**Sus scrofa MINDY3, Ubiquitin carboxyl-terminal hydrolase MINDY**

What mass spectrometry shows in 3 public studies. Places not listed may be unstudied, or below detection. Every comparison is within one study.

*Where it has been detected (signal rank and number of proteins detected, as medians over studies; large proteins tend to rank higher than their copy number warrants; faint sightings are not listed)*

• pituitary gland; #3200 of 6400 (1 study)
• pancreas; #4000 of 6000 (1 study)
• pancreatic ductal organoids; #5100 of 8300 (1 study)